# Pseudomonas aeruginosa PA5422 Putative glucose-6-phosphate 1-epimerase

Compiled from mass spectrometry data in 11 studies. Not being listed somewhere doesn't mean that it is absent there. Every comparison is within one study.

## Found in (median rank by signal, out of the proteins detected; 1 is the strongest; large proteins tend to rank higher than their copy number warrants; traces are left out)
- cultured cells  #980 of 2800 (9 studies, middle half 800 to 1200)
- cultured cells (Pseudomonas aeruginosa with Pseudomonas phage phiKZ)  #1000 of 3000 (2 studies, 910 to 1200)
- cultured cells (Pseudomonas aeruginosa with Pseudomonas phage WCHPA-P1)  #1600 of 3400 (1 study)

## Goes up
- hydrogen peroxide (2 h) vs untreated 2 h control, in Pseudomonas aeruginosa clinical isolate LESB58 grown in cation-adjusted Mueller-Hinton broth: 2.3-fold (n=4)